# Neurospora crassa NCU02541, Dolichyl-diphosphooligosaccharide--protein glycosyltransferase subunit 1 [Q7SHS3]

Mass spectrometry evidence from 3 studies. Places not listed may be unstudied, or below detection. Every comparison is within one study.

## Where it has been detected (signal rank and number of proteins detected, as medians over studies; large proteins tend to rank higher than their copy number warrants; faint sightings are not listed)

- mycelium  no. 420 of 3600 (1 study)
- conidia  no. 660 of 3600 (1 study)
- cultured cells  no. 710 of 3200 (2 studies)